## Mannose-6-phosphate isomerase (mpi), Danio rerio

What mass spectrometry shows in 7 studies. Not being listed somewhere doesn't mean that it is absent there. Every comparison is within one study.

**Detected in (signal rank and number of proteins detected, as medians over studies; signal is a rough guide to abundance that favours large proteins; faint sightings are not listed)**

• ventricle: no. 810 of 5000 (1 study)
• atrium: no. 1100 of 5300 (1 study)
• heart atrium: no. 450 of 830 (1 study)
• sperm: no. 1200 of 4700 (1 study)
• eye: no. 1300 of 2700 (1 study)
• PAC2 cells: no. 3200 of 6400 (1 study)
• liver: no. 3000 of 5200 (1 study)
• larval trunk: no. 3300 of 5700 (1 study)